**VPS35, Vacuolar protein sorting-associated protein 35 in Chlorocebus sabaeus [A0A0D9QZU2]**

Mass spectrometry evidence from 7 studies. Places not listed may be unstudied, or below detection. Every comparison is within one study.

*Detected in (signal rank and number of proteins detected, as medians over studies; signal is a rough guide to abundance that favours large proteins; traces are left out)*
- Vero E6 cells (Chlorocebus sabaeus with Severe acute respiratory syndrome coronavirus 2) — rank 510 of 2900 (6 studies, 360 to 2200)
- COS-7 cells — rank 880 of 7900 (1 study)
- Vero E6 cells — rank 2200 of 5100 (2 studies, 1700 to 2600)